**bcl9 B-cell CLL/lymphoma 9 protein isoform X1 in Danio rerio**

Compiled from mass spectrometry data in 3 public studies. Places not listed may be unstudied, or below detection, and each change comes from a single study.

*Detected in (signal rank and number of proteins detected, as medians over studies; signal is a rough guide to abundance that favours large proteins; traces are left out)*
embryo: rank 2700 of 3800 (1 study)
PAC2 cells: rank 3700 of 6400 (1 study)

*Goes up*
day 28 (late stationary phase) vs day 4 (early exponential phase) [zebrafish PAC2 embryonic cell line cultured cells]: 1.7× (n=3)

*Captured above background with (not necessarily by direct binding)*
AHA-labeled (4 mM, 48 h) vs unlabeled control [BONCAT (DBCO-agarose click) pull-downs from whole zebrafish larvae]: quantified only in AHA 48 h (n=3)